**CHLRE_06g259850v5 Uncharacterized protein, Chlamydomonas reinhardtii**

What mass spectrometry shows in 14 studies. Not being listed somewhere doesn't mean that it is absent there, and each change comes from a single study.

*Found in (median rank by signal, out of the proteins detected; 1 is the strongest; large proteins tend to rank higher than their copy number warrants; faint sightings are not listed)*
• cultured cells [no. 540 of 2600 (11 studies, middle half 250 to 650)]

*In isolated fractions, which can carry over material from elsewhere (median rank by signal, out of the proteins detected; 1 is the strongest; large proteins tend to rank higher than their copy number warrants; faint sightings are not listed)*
• culture medium [no. 50 of 450 (1 study)]
• cultured cells, thylakoids [no. 630 of 2200 (1 study)]

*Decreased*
• very low CO2 (24 h) vs high CO2, in wild type, in Chlamydomonas reinhardtii CC-4349 cells grown photoautotrophically: 1.8-fold (n=6)

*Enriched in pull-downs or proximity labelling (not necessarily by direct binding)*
• uL5c-HA pull-down vs untagged control, both after 180 min at 40 °C, in anti-HA pull-downs of plastid ribosomes (uL5c-HA) from Chlamydomonas reinhardtii CC-1690 cells vs anti-HA pull-downs from Chlamydomonas reinhardtii CC-1690 cells without HA-tagged protein: 18-fold (n=3)